## Mytilus galloprovincialis MGAL_10B087486, 60S ribosomal protein L7a

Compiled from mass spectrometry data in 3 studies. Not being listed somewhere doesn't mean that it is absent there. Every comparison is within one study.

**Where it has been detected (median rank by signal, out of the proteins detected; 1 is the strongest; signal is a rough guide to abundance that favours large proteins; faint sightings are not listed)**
• hemocytes  #220 of 1100 (1 study)
• oocytes  #470 of 2700 (1 study)
• gill  #790 of 3600 (1 study)